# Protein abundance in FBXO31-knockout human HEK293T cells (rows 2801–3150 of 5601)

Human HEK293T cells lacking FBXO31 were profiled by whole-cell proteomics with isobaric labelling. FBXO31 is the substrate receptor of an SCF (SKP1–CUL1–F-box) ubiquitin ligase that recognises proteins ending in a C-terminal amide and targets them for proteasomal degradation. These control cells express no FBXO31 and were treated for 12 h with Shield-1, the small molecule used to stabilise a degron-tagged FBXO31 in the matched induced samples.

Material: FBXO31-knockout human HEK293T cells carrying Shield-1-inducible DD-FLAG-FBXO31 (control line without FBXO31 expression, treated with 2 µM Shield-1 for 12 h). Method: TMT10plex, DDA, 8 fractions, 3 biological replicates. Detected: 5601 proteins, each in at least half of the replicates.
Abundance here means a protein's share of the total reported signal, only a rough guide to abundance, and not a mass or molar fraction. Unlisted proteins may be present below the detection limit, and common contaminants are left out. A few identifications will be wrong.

RIOX2 – Ribosomal oxygenase 2 [Q8IUF8] [81 ppm]
SAR1B – Small COPII coat GTPase SAR1B [Q9Y6B6] [81 ppm]
MT-CO2 – Cytochrome c oxidase subunit 2 [P00403] [81 ppm]
RRAS2 – Ras-related protein R-Ras2 [P62070] [81 ppm]
GOLGA2 – Golgin subfamily A member 2 [Q08379] [81 ppm]
PDCD2L – Programmed cell death protein 2-like [Q9BRP1] [81 ppm]
MTRR – Methionine synthase reductase [Q9UBK8] [81 ppm]
CGGBP1 – CGG triplet repeat-binding protein 1 [Q9UFW8] [81 ppm]
BCAS2 – Pre-mRNA-splicing factor SPF27 [O75934] [81 ppm]
ALKBH5 – RNA demethylase ALKBH5 [Q6P6C2] [81 ppm]
RABL3 – Rab-like protein 3 [Q5HYI8] [81 ppm]
SCO1 – Protein SCO1 homolog, mitochondrial [O75880] [81 ppm]
RHOG – Rho-related GTP-binding protein RhoG [P84095] [81 ppm]
PARG – Poly(ADP-ribose) glycohydrolase [Q86W56] [81 ppm]
RPAP2 – Putative RNA polymerase II subunit B1 CTD phosphatase RPAP2 [Q8IXW5] [81 ppm]
CHMP4A – Charged multivesicular body protein 4a [Q9BY43] [81 ppm]
LANCL1 – Glutathione S-transferase LANCL1 [O43813] [81 ppm]
MLH1 – DNA mismatch repair protein Mlh1 [P40692] [81 ppm]
COPS7A – COP9 signalosome complex subunit 7a [Q9UBW8] [80 ppm]
TRAPPC1 – Trafficking protein particle complex subunit 1 [Q9Y5R8] [80 ppm]
SUMF2 – Inactive C-alpha-formylglycine-generating enzyme 2 [Q8NBJ7] [80 ppm]
RRP8 – Ribosomal RNA-processing protein 8 [O43159] [80 ppm]
MAPK8 – Mitogen-activated protein kinase 8 [P45983] [80 ppm]
DOP1B – Protein DOP1B [Q9Y3R5] [80 ppm]
SRBD1 – S1 RNA-binding domain-containing protein 1 [Q8N5C6] [80 ppm]
PURB – Transcriptional regulator protein Pur-beta [Q96QR8] [80 ppm]
VPS33B – Vacuolar protein sorting-associated protein 33B [Q9H267] [80 ppm]
SLC27A2 – Long-chain fatty acid transport protein 2 [O14975] [80 ppm]
MOB1B – MOB kinase activator 1B [Q7L9L4] [80 ppm]
SREK1 – Splicing regulatory glutamine/lysine-rich protein 1 [Q8WXA9] [80 ppm]
SAMD1 – Sterile alpha motif domain-containing protein 1 [Q6SPF0] [80 ppm]
DNAJB12 – DnaJ homolog subfamily B member 12 [Q9NXW2] [80 ppm]
DHRS7B – Dehydrogenase/reductase SDR family member 7B [Q6IAN0] [80 ppm]
USP19 – Ubiquitin carboxyl-terminal hydrolase 19 [O94966] [80 ppm]
ELP2 – Elongator complex protein 2 [Q6IA86] [80 ppm]
SLBP – Histone RNA hairpin-binding protein [Q14493] [80 ppm]
ENSA – Alpha-endosulfine [O43768] [80 ppm]
SMAP2 – Stromal membrane-associated protein 2 [Q8WU79] [80 ppm]
NDRG3 – Protein NDRG3 [Q9UGV2] [80 ppm]
DNAJB6 – DnaJ homolog subfamily B member 6 [O75190] [80 ppm]
EMC7 – Endoplasmic reticulum membrane protein complex subunit 7 [Q9NPA0] [80 ppm]
MCU – Calcium uniporter protein, mitochondrial [Q8NE86] [80 ppm]
LSM8 – U6 snRNA-associated Sm-like protein LSm8 [O95777] [80 ppm]
POM121C – Nuclear envelope pore membrane protein POM 121C [A8CG34] [80 ppm]
SDR39U1 – Epimerase family protein SDR39U1 [Q9NRG7] [80 ppm]
CCDC43 – Coiled-coil domain-containing protein 43 [Q96MW1] [79 ppm]
NME7 – Nucleoside diphosphate kinase homolog 7 [Q9Y5B8] [79 ppm]
ODR4 – Protein odr-4 homolog [Q5SWX8] [79 ppm]
PSMD10 – 26S proteasome non-ATPase regulatory subunit 10 [O75832] [79 ppm]
MRPL10 – Large ribosomal subunit protein uL10m [Q7Z7H8] [79 ppm]
PPP1R9B – Neurabin-2 [Q96SB3] [79 ppm]
TRABD – TraB domain-containing protein [Q9H4I3] [79 ppm]
GPX1 – Glutathione peroxidase 1 [P07203] [79 ppm]
GOLGA3 – Golgin subfamily A member 3 [Q08378] [79 ppm]
SCARB2 – Lysosome membrane protein 2 [Q14108] [79 ppm]
POLR3E – DNA-directed RNA polymerase III subunit RPC5 [Q9NVU0] [79 ppm]
RSRC2 – Arginine/serine-rich coiled-coil protein 2 [Q7L4I2] [79 ppm]
PIK3R1 – Phosphatidylinositol 3-kinase regulatory subunit alpha [P27986] [79 ppm]
ELL – RNA polymerase II elongation factor ELL [P55199] [78 ppm]
ERCC2 – General transcription and DNA repair factor IIH helicase subunit XPD [P18074] [78 ppm]
DPCD – Protein DPCD [Q9BVM2] [78 ppm]
TNKS1BP1 – 182 kDa tankyrase-1-binding protein [Q9C0C2] [78 ppm]
ATL2 – Atlastin-2 [Q8NHH9] [78 ppm]
NPM3 – Nucleoplasmin-3 [O75607] [78 ppm]
FDXR – NADPH:adrenodoxin oxidoreductase, mitochondrial [P22570] [78 ppm]
SUCLG1 – Succinate--CoA ligase [ADP/GDP-forming] subunit alpha, mitochondrial [P53597] [78 ppm]
POGLUT3 – Protein O-glucosyltransferase 3 [Q7Z4H8] [78 ppm]
GBA1 – Lysosomal acid glucosylceramidase [P04062] [78 ppm]
PPIL3 – Peptidyl-prolyl cis-trans isomerase-like 3 [Q9H2H8] [78 ppm]
FKBP2 – Peptidyl-prolyl cis-trans isomerase FKBP2 [P26885] [78 ppm]
CCDC51 – Mitochondrial potassium channel [Q96ER9] [78 ppm]
KIAA1143 – Uncharacterized protein KIAA1143 [Q96AT1] [78 ppm]
DUSP3 – Dual specificity protein phosphatase 3 [P51452] [78 ppm]
ITPA – Inosine triphosphate pyrophosphatase [Q9BY32] [78 ppm]
BOLA3 – BolA-like protein 3 [Q53S33] [78 ppm]
RRP7A – Ribosomal RNA-processing protein 7 homolog A [Q9Y3A4] [78 ppm]
SBF1 – Myotubularin-related protein 5 [O95248] [78 ppm]
GUSB – Beta-glucuronidase [P08236] [77 ppm]
PNISR – Arginine/serine-rich protein PNISR [Q8TF01] [77 ppm]
KIF3B – Kinesin-like protein KIF3B [O15066] [77 ppm]
SH3BGRL3 – SH3 domain-binding glutamic acid-rich-like protein 3 [Q9H299] [77 ppm]
EHMT2 – Histone-lysine N-methyltransferase EHMT2 [Q96KQ7] [77 ppm]
AURKB – Aurora kinase B [Q96GD4] [77 ppm]
JPH1 – Junctophilin-1 [Q9HDC5] [77 ppm]
MPHOSPH6 – M-phase phosphoprotein 6 [Q99547] [77 ppm]
CEP290 – Centrosomal protein of 290 kDa [O15078] [77 ppm]
ATG3 – Ubiquitin-like-conjugating enzyme ATG3 [Q9NT62] [77 ppm]
UCHL3 – Ubiquitin carboxyl-terminal hydrolase isozyme L3 [P15374] [77 ppm]
TOE1 – Target of EGR1 protein 1 [Q96GM8] [77 ppm]
NOPCHAP1 – NOP protein chaperone 1 [Q8N5I9] [77 ppm]
PPP1CA – Serine/threonine-protein phosphatase PP1-alpha catalytic subunit [P62136] [77 ppm]
GSE1 – Genetic suppressor element 1 [Q14687] [77 ppm]
DOCK11 – Dedicator of cytokinesis protein 11 [Q5JSL3] [77 ppm]
TRIR – Telomerase RNA component interacting RNase [Q9BQ61] [76 ppm]
FAM111B – Serine protease FAM111B [Q6SJ93] [76 ppm]
APOO – MICOS complex subunit MIC26 [Q9BUR5] [76 ppm]
POLR1C – DNA-directed RNA polymerases I and III subunit RPAC1 [O15160] [76 ppm]
RER1 – Protein RER1 [O15258] [76 ppm]
CALCOCO2 – Calcium-binding and coiled-coil domain-containing protein 2 [Q13137] [76 ppm]
CPVL – Probable serine carboxypeptidase CPVL [Q9H3G5] [76 ppm]
ZNF451 – E3 SUMO-protein ligase ZNF451 [Q9Y4E5] [76 ppm]
CTDSPL2 – CTD small phosphatase-like protein 2 [Q05D32] [76 ppm]
KNL1 – Outer kinetochore KNL1 complex subunit KNL1 [Q8NG31] [76 ppm]
CASP8 – Caspase-8 [Q14790] [76 ppm]
MOCS3 – Adenylyltransferase and sulfurtransferase MOCS3 [O95396] [76 ppm]
RAB12 – Ras-related protein Rab-12 [Q6IQ22] [76 ppm]
ZNF318 – Zinc finger protein 318 [Q5VUA4] [76 ppm]
MED20 – Mediator of RNA polymerase II transcription subunit 20 [Q9H944] [76 ppm]
SNAP47 – Synaptosomal-associated protein 47 [Q5SQN1] [76 ppm]
INTS3 – Integrator complex subunit 3 [Q68E01] [76 ppm]
SURF2 – Surfeit locus protein 2 [Q15527] [76 ppm]
PRPF38A – Pre-mRNA-splicing factor 38A [Q8NAV1] [76 ppm]
PARVA – Alpha-parvin [Q9NVD7] [76 ppm]
DDX28 – Probable ATP-dependent RNA helicase DDX28 [Q9NUL7] [75 ppm]
GINS3 – DNA replication complex GINS protein PSF3 [Q9BRX5] [75 ppm]
AIDA – Axin interactor, dorsalization-associated protein [Q96BJ3] [75 ppm]
GMPR2 – GMP reductase 2 [Q9P2T1] [75 ppm]
HMG20A – High mobility group protein 20A [Q9NP66] [75 ppm]
PHF10 – PHD finger protein 10 [Q8WUB8] [75 ppm]
NFXL1 – NF-X1-type zinc finger protein NFXL1 [Q6ZNB6] [75 ppm]
RAD23A – UV excision repair protein RAD23 homolog A [P54725] [75 ppm]
PTBP2 – Polypyrimidine tract-binding protein 2 [Q9UKA9] [75 ppm]
DCPS – m7GpppX diphosphatase [Q96C86] [75 ppm]
COPS7B – COP9 signalosome complex subunit 7b [Q9H9Q2] [75 ppm]
RAB9A – Ras-related protein Rab-9A [P51151] [75 ppm]
TCEAL4 – Transcription elongation factor A protein-like 4 [Q96EI5] [75 ppm]
STIM1 – Stromal interaction molecule 1 [Q13586] [75 ppm]
CYB5R1 – NADH-cytochrome b5 reductase 1 [Q9UHQ9] [75 ppm]
MAP7D1 – MAP7 domain-containing protein 1 [Q3KQU3] [75 ppm]
QRICH1 – Transcriptional regulator QRICH1 [Q2TAL8] [75 ppm]
SUGP1 – SURP and G-patch domain-containing protein 1 [Q8IWZ8] [75 ppm]
C1orf52 – UPF0690 protein C1orf52 [Q8N6N3] [75 ppm]
POLR2L – DNA-directed RNA polymerases I, II, and III subunit RPABC5 [P62875] [75 ppm]
TXNRD2 – Thioredoxin reductase 2, mitochondrial [Q9NNW7] [75 ppm]
BCS1L – Mitochondrial chaperone BCS1 [Q9Y276] [75 ppm]
STXBP4 – Syntaxin-binding protein 4 [Q6ZWJ1] [74 ppm]
PYCR1 – Pyrroline-5-carboxylate reductase 1, mitochondrial [P32322] [74 ppm]
ASCC1 – Activating signal cointegrator 1 complex subunit 1 [Q8N9N2] [74 ppm]
ACADVL – Very long-chain specific acyl-CoA dehydrogenase, mitochondrial [P49748] [74 ppm]
PRAF2 – PRA1 family protein 2 [O60831] [74 ppm]
PEX19 – Peroxisomal biogenesis factor 19 [P40855] [74 ppm]
ADAM10 – Disintegrin and metalloproteinase domain-containing protein 10 [O14672] [74 ppm]
CDK4 – Cyclin-dependent kinase 4 [P11802] [74 ppm]
ARMT1 – Damage-control phosphatase ARMT1 [Q9H993] [74 ppm]
PGGT1B – Geranylgeranyl transferase type-1 subunit beta [P53609] [74 ppm]
GUK1 – Guanylate kinase [Q16774] [74 ppm]
USP1 – Ubiquitin carboxyl-terminal hydrolase 1 [O94782] [74 ppm]
RECQL5 – ATP-dependent DNA helicase Q5 [O94762] [74 ppm]
TAB1 – TGF-beta-activated kinase 1 and MAP3K7-binding protein 1 [Q15750] [74 ppm]
SLC25A22 – Mitochondrial glutamate carrier 1 [Q9H936] [74 ppm]
NAPA – Alpha-soluble NSF attachment protein [P54920] [73 ppm]
MTX1 – Metaxin-1 [Q13505] [73 ppm]
C8orf33 – UPF0488 protein C8orf33 [Q9H7E9] [73 ppm]
PPM1A – Protein phosphatase 1A [P35813] [73 ppm]
M6PR – Cation-dependent mannose-6-phosphate receptor [P20645] [73 ppm]
NUDT9 – ADP-ribose pyrophosphatase, mitochondrial [Q9BW91] [73 ppm]
ARL8A – ADP-ribosylation factor-like protein 8A [Q96BM9] [73 ppm]
STXBP1 – Syntaxin-binding protein 1 [P61764] [73 ppm]
BCL7A – B-cell CLL/lymphoma 7 protein family member A [Q4VC05] [73 ppm]
FUNDC2 – FUN14 domain-containing protein 2 [Q9BWH2] [73 ppm]
FNBP1L – Formin-binding protein 1-like [Q5T0N5] [73 ppm]
MED12 – Mediator of RNA polymerase II transcription subunit 12 [Q93074] [73 ppm]
PHF8 – Histone lysine demethylase PHF8 [Q9UPP1] [73 ppm]
COMT – Catechol O-methyltransferase [P21964] [73 ppm]
RPA2 – Replication protein A 32 kDa subunit [P15927] [73 ppm]
HSF1 – Heat shock factor protein 1 [Q00613] [73 ppm]
TMEM11 – Transmembrane protein 11, mitochondrial [P17152] [73 ppm]
CCDC91 – Coiled-coil domain-containing protein 91 [Q7Z6B0] [73 ppm]
ARMC1 – Armadillo repeat-containing protein 1 [Q9NVT9] [73 ppm]
SMAD4 – Mothers against decapentaplegic homolog 4 [Q13485] [73 ppm]
GNAI3 – Guanine nucleotide-binding protein G(i) subunit alpha-3 [P08754] [73 ppm]
WASHC4 – WASH complex subunit 4 [Q2M389] [73 ppm]
VMA21 – Vacuolar ATPase assembly integral membrane protein VMA21 [Q3ZAQ7] [72 ppm]
ATP5F1D – ATP synthase F(1) complex subunit delta, mitochondrial [P30049] [72 ppm]
SLC39A14 – Metal cation symporter ZIP14 [Q15043] [72 ppm]
ALCAM – CD166 antigen [Q13740] [72 ppm]
NDUFB9 – NADH dehydrogenase [ubiquinone] 1 beta subcomplex subunit 9 [Q9Y6M9] [72 ppm]
CCS – Copper chaperone for superoxide dismutase [O14618] [72 ppm]
UFSP2 – Ufm1-specific protease 2 [Q9NUQ7] [72 ppm]
PPP4R1 – Serine/threonine-protein phosphatase 4 regulatory subunit 1 [Q8TF05] [72 ppm]
ERMP1 – Endoplasmic reticulum metallopeptidase 1 [Q7Z2K6] [72 ppm]
UCK1 – Uridine-cytidine kinase 1 [Q9HA47] [72 ppm]
MGME1 – Mitochondrial genome maintenance exonuclease 1 [Q9BQP7] [72 ppm]
MTA3 – Metastasis-associated protein MTA3 [Q9BTC8] [72 ppm]
QTRT2 – Queuine tRNA-ribosyltransferase accessory subunit 2 [Q9H974] [72 ppm]
DDRGK1 – DDRGK domain-containing protein 1 [Q96HY6] [72 ppm]
TRIM24 – Transcription intermediary factor 1-alpha [O15164] [72 ppm]
SEPHS1 – Selenide, water dikinase 1 [P49903] [72 ppm]
MAVS – Mitochondrial antiviral-signaling protein [Q7Z434] [72 ppm]
KIF7 – Kinesin-like protein KIF7 [Q2M1P5] [72 ppm]
UBE2A – Ubiquitin-conjugating enzyme E2 A [P49459] [72 ppm]
CLP1 – Polyribonucleotide 5'-hydroxyl-kinase Clp1 [Q92989] [72 ppm]
UBE2R2 – Ubiquitin-conjugating enzyme E2 R2 [Q712K3] [72 ppm]
ACYP1 – Acylphosphatase-1 [P07311] [72 ppm]
MPHOSPH8 – M-phase phosphoprotein 8 [Q99549] [72 ppm]
RPS6KA1 – Ribosomal protein S6 kinase alpha-1 [Q15418] [71 ppm]
UBE2S – Ubiquitin-conjugating enzyme E2 S [Q16763] [71 ppm]
YTHDF1 – YTH domain-containing family protein 1 [Q9BYJ9] [71 ppm]
CDCA2 – Cell division cycle-associated protein 2 [Q69YH5] [71 ppm]
NEK9 – Serine/threonine-protein kinase Nek9 [Q8TD19] [71 ppm]
COQ7 – NADPH-dependent 3-demethoxyubiquinone 3-hydroxylase, mitochondrial [Q99807] [71 ppm]
MGA – MAX gene-associated protein [Q8IWI9] [71 ppm]
KNOP1 – Lysine-rich nucleolar protein 1 [Q1ED39] [71 ppm]
MAPK14 – Mitogen-activated protein kinase 14 [Q16539] [71 ppm]
CAMSAP2 – Calmodulin-regulated spectrin-associated protein 2 [Q08AD1] [71 ppm]
GMPPA – Mannose-1-phosphate guanylyltransferase regulatory subunit alpha [Q96IJ6] [71 ppm]
NUB1 – NEDD8 ultimate buster 1 [Q9Y5A7] [71 ppm]
CDK5RAP2 – CDK5 regulatory subunit-associated protein 2 [Q96SN8] [71 ppm]
DDX31 – ATP-dependent DNA helicase DDX31 [Q9H8H2] [71 ppm]
ZNF10 – Zinc finger protein 10 [P21506] [71 ppm]
GTF2E1 – General transcription factor IIE subunit 1 [P29083] [71 ppm]
CPNE8 – Copine-8 [Q86YQ8] [71 ppm]
COQ5 – 2-methoxy-6-polyprenyl-1,4-benzoquinol methylase, mitochondrial [Q5HYK3] [71 ppm]
UNC119B – Protein unc-119 homolog B [A6NIH7] [71 ppm]
LRRC57 – Leucine-rich repeat-containing protein 57 [Q8N9N7] [71 ppm]
RAB13 – Ras-related protein Rab-13 [P51153] [71 ppm]
USP13 – Ubiquitin carboxyl-terminal hydrolase 13 [Q92995] [71 ppm]
SSU72 – RNA polymerase II subunit A C-terminal domain phosphatase SSU72 [Q9NP77] [71 ppm]
HDHD2 – Haloacid dehalogenase-like hydrolase domain-containing protein 2 [Q9H0R4] [71 ppm]
PRRC1 – Protein PRRC1 [Q96M27] [71 ppm]
ARPC5L – Actin-related protein 2/3 complex subunit 5-like protein [Q9BPX5] [71 ppm]
TRIP4 – Activating signal cointegrator 1 [Q15650] [71 ppm]
GET4 – Golgi to ER traffic protein 4 homolog [Q7L5D6] [71 ppm]
SDCBP – Syntenin-1 [O00560] [70 ppm]
SCPEP1 – Retinoid-inducible serine carboxypeptidase [Q9HB40] [70 ppm]
PTDSS1 – Phosphatidylserine synthase 1 [P48651] [70 ppm]
XIAP – E3 ubiquitin-protein ligase XIAP [P98170] [70 ppm]
LGALS3 – Galectin-3 [P17931] [70 ppm]
MRPL23 – Large ribosomal subunit protein uL23m [Q16540] [70 ppm]
UROD – Uroporphyrinogen decarboxylase [P06132] [70 ppm]
ARL14EP – ARL14 effector protein [Q8N8R7] [70 ppm]
L2HGDH – L-2-hydroxyglutarate dehydrogenase, mitochondrial [Q9H9P8] [70 ppm]
RMDN3 – Regulator of microtubule dynamics protein 3 [Q96TC7] [70 ppm]
CRKL – Crk-like protein [P46109] [70 ppm]
CORO7 – Coronin-7 [P57737] [70 ppm]
BCL10 – B-cell lymphoma/leukemia 10 [O95999] [70 ppm]
WDR89 – WD repeat-containing protein 89 [Q96FK6] [70 ppm]
PRKCD – Protein kinase C delta type [Q05655] [70 ppm]
MPP1 – 55 kDa erythrocyte membrane protein [Q00013] [70 ppm]
NDUFAF1 – Complex I intermediate-associated protein 30, mitochondrial [Q9Y375] [70 ppm]
SMARCA2 – SWI/SNF-related matrix-associated actin-dependent regulator of chromatin subfamily A member 2 [P51531] [70 ppm]
FAHD2A – Oxaloacetate tautomerase FAHD2A, mitochondrial [Q96GK7] [70 ppm]
STX12 – Syntaxin-12 [Q86Y82] [70 ppm]
TRIM26 – Tripartite motif-containing protein 26 [Q12899] [70 ppm]
ASF1A – Histone chaperone ASF1A [Q9Y294] [70 ppm]
C1orf198 – Uncharacterized protein C1orf198 [Q9H425] [70 ppm]
GLDC – Glycine dehydrogenase (decarboxylating), mitochondrial [P23378] [70 ppm]
PRPF18 – Pre-mRNA-splicing factor 18 [Q99633] [70 ppm]
ARHGEF12 – Rho guanine nucleotide exchange factor 12 [Q9NZN5] [70 ppm]
TUBGCP4 – Gamma-tubulin complex component 4 [Q9UGJ1] [70 ppm]
RPUSD2 – Pseudouridylate synthase RPUSD2 [Q8IZ73] [70 ppm]
EMC3 – ER membrane protein complex subunit 3 [Q9P0I2] [69 ppm]
VAC14 – Protein VAC14 homolog [Q08AM6] [69 ppm]
ENOPH1 – Enolase-phosphatase E1 [Q9UHY7] [69 ppm]
DR1 – Protein Dr1 [Q01658] [69 ppm]
MED17 – Mediator of RNA polymerase II transcription subunit 17 [Q9NVC6] [69 ppm]
ABHD16A – Phosphatidylserine lipase ABHD16A [O95870] [69 ppm]
ARL6IP5 – PRA1 family protein 3 [O75915] [69 ppm]
PHKG2 – Phosphorylase b kinase gamma catalytic chain, liver/testis isoform [P15735] [69 ppm]
GBE1 – 1,4-alpha-glucan-branching enzyme [Q04446] [69 ppm]
NDC1 – Nucleoporin NDC1 [Q9BTX1] [69 ppm]
NRDE2 – Nuclear exosome regulator NRDE2 [Q9H7Z3] [69 ppm]
DDX55 – ATP-dependent RNA helicase DDX55 [Q8NHQ9] [69 ppm]
BRAP – BRCA1-associated protein [Q7Z569] [69 ppm]
INTS1 – Integrator complex subunit 1 [Q8N201] [69 ppm]
RMDN1 – Regulator of microtubule dynamics protein 1 [Q96DB5] [69 ppm]
TBC1D23 – TBC1 domain family member 23 [Q9NUY8] [69 ppm]
TOMM20 – Mitochondrial import receptor subunit TOM20 homolog [Q15388] [69 ppm]
KIF5C – Kinesin heavy chain isoform 5C [O60282] [69 ppm]
ELMOD2 – ELMO domain-containing protein 2 [Q8IZ81] [69 ppm]
SNIP1 – Smad nuclear-interacting protein 1 [Q8TAD8] [69 ppm]
EP400 – E1A-binding protein p400 [Q96L91] [69 ppm]
SNTB2 – Beta-2-syntrophin [Q13425] [69 ppm]
MAN2B1 – Lysosomal alpha-mannosidase [O00754] [69 ppm]
ACADSB – Short/branched chain specific acyl-CoA dehydrogenase, mitochondrial [P45954] [69 ppm]
CYP20A1 – Cytochrome P450 20A1 [Q6UW02] [68 ppm]
TRAPPC4 – Trafficking protein particle complex subunit 4 [Q9Y296] [68 ppm]
GTSE1 – G2 and S phase-expressed protein 1 [Q9NYZ3] [68 ppm]
CTSA – Lysosomal protective protein [P10619] [68 ppm]
TIMM21 – Mitochondrial import inner membrane translocase subunit Tim21 [Q9BVV7] [68 ppm]
NDUFC2 – NADH dehydrogenase [ubiquinone] 1 subunit C2 [O95298] [68 ppm]
ITGAV – Integrin alpha-V [P06756] [68 ppm]
SMG7 – Nonsense-mediated mRNA decay factor SMG7 [Q92540] [68 ppm]
RLIG1 – RNA ligase 1 [Q8N999] [68 ppm]
GCC1 – GRIP and coiled-coil domain-containing protein 1 [Q96CN9] [68 ppm]
SYNJ1 – Synaptojanin-1 [O43426] [68 ppm]
QDPR – Dihydropteridine reductase [P09417] [68 ppm]
RBMS1 – RNA-binding motif, single-stranded-interacting protein 1 [P29558] [68 ppm]
SQLE – Squalene monooxygenase [Q14534] [68 ppm]
ZNF687 – Zinc finger protein 687 [Q8N1G0] [68 ppm]
MYO1E – Unconventional myosin-Ie [Q12965] [68 ppm]
MTO1 – 5-taurinomethyluridine-[tRNA] synthase subunit MTO1, mitochondrial [Q9Y2Z2] [68 ppm]
IBA57 – Iron-sulfur cluster assembly factor IBA57, mitochondrial [Q5T440] [68 ppm]
CRYZL1 – Quinone oxidoreductase-like protein 1 [O95825] [67 ppm]
CYB5R4 – Cytochrome b5 reductase 4 [Q7L1T6] [67 ppm]
ERI1 – 3'-5' exoribonuclease 1 [Q8IV48] [67 ppm]
HECTD3 – E3 ubiquitin-protein ligase HECTD3 [Q5T447] [67 ppm]
FBXO31 – F-box only protein 31 [Q5XUX0] [67 ppm]
GPALPP1 – GPALPP motifs-containing protein 1 [Q8IXQ4] [67 ppm]
HAGH – Hydroxyacylglutathione hydrolase, mitochondrial [Q16775] [67 ppm]
METTL1 – tRNA (guanine-N(7)-)-methyltransferase [Q9UBP6] [67 ppm]
OSBPL11 – Oxysterol-binding protein-related protein 11 [Q9BXB4] [67 ppm]
ARFIP2 – Arfaptin-2 [P53365] [67 ppm]
ARL3 – ADP-ribosylation factor-like protein 3 [P36405] [67 ppm]
RDH11 – Retinol dehydrogenase 11 [Q8TC12] [67 ppm]
ALG6 – Dolichyl pyrophosphate Man9GlcNAc2 alpha-1,3-glucosyltransferase [Q9Y672] [67 ppm]
AP2S1 – AP-2 complex subunit sigma [P53680] [67 ppm]
CHMP3 – Charged multivesicular body protein 3 [Q9Y3E7] [67 ppm]
MPP2 – MAGUK p55 subfamily member 2 [Q14168] [67 ppm]
MED14 – Mediator of RNA polymerase II transcription subunit 14 [O60244] [67 ppm]
MRPS12 – Small ribosomal subunit protein uS12m [O15235] [67 ppm]
GPSM1 – G-protein-signaling modulator 1 [Q86YR5] [67 ppm]
PIGS – GPI-anchor transamidase component PIGS [Q96S52] [67 ppm]
MRPL21 – Large ribosomal subunit protein bL21m [Q7Z2W9] [67 ppm]
RPA3 – Replication protein A 14 kDa subunit [P35244] [67 ppm]
TPP1 – Tripeptidyl-peptidase 1 [O14773] [67 ppm]
LPCAT2 – Lysophosphatidylcholine acyltransferase 2 [Q7L5N7] [67 ppm]
PPCS – Phosphopantothenate--cysteine ligase [Q9HAB8] [67 ppm]
BABAM1 – BRISC and BRCA1-A complex member 1 [Q9NWV8] [67 ppm]
CFAP20 – Cilia- and flagella-associated protein 20 [Q9Y6A4] [67 ppm]
SF3B6 – Splicing factor 3B subunit 6 [Q9Y3B4] [67 ppm]
HMGN5 – High mobility group nucleosome-binding domain-containing protein 5 [P82970] [67 ppm]
URI1 – Unconventional prefoldin RPB5 interactor 1 [O94763] [67 ppm]
RPTOR – Regulatory-associated protein of mTOR [Q8N122] [67 ppm]
NDUFAF3 – NADH dehydrogenase [ubiquinone] 1 alpha subcomplex assembly factor 3 [Q9BU61] [67 ppm]
CAVIN1 – Caveolae-associated protein 1 [Q6NZI2] [66 ppm]
METTL13 – eEF1A lysine and N-terminal methyltransferase [Q8N6R0] [66 ppm]
NUP35 – Nucleoporin NUP35 [Q8NFH5] [66 ppm]
AP3S1 – AP-3 complex subunit sigma-1 [Q92572] [66 ppm]
NPC2 – NPC intracellular cholesterol transporter 2 [P61916] [66 ppm]
SCO2 – Protein SCO2 homolog, mitochondrial [O43819] [66 ppm]
NOTCH2 – Neurogenic locus notch homolog protein 2 [Q04721] [66 ppm]
FOCAD – Focadhesin [Q5VW36] [66 ppm]
ACTR8 – Actin-related protein 8 [Q9H981] [66 ppm]
WDR48 – WD repeat-containing protein 48 [Q8TAF3] [66 ppm]
DDX59 – Probable ATP-dependent RNA helicase DDX59 [Q5T1V6] [66 ppm]
PI4KA – Phosphatidylinositol 4-kinase alpha [P42356] [66 ppm]
OCRL – Inositol polyphosphate 5-phosphatase OCRL [Q01968] [66 ppm]
DSN1 – Kinetochore-associated protein DSN1 homolog [Q9H410] [66 ppm]
GXYLT1 – Glucoside xylosyltransferase 1 [Q4G148] [66 ppm]
BLVRB – Flavin reductase (NADPH) [P30043] [66 ppm]
HAUS7 – HAUS augmin-like complex subunit 7 [Q99871] [66 ppm]
IMP4 – U3 small nucleolar ribonucleoprotein protein IMP4 [Q96G21] [66 ppm]
MAP3K7 – Mitogen-activated protein kinase kinase kinase 7 [O43318] [66 ppm]
CAPZA2 – F-actin-capping protein subunit alpha-2 [P47755] [65 ppm]
MED23 – Mediator of RNA polymerase II transcription subunit 23 [Q9ULK4] [65 ppm]
RBPJ – Recombining binding protein suppressor of hairless [Q06330] [65 ppm]
CSNK1G1 – Casein kinase I isoform gamma-1 [Q9HCP0] [65 ppm]
PHKB – Phosphorylase b kinase regulatory subunit beta [Q93100] [65 ppm]
KIF22 – Kinesin-like protein KIF22 [Q14807] [65 ppm]